**GlcCer 18:2;O2/22:0**

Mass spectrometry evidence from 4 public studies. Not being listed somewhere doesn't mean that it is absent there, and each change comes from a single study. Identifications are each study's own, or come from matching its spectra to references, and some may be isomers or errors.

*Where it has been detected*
  HAP1 cells (Homo sapiens) — 1 study
  HEK293 cells (Homo sapiens) — 1 study
  cerebral cortex (Mus musculus) — 1 study
  CD4+ T cells (Mus musculus) — 1 study

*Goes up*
  Th17 conditions vs no added cytokines, wild type, in in vitro differentiated CD4+ T cells from wild-type C57BL/6 mice: 15x (n=3)
  GBA1 knockout vs wild type, in human HEK293 cells: 3.2x (n=15)
  GBA1 knockout vs wild type, in human iPSC-derived microglia-like cells (iMG): 3.5x (n=3)
  GBA1 E326K variant vs wild type, in human iPSC-derived microglia-like cells (iMG): 4.5x (n=3)

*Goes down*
  ATP13A2 knockout vs wild type, both untreated, in human HAP1 cells: 1.9x (n=4)
  GBA1 E326K variant vs wild type, in human HEK293 cells: 1.9x (n=30)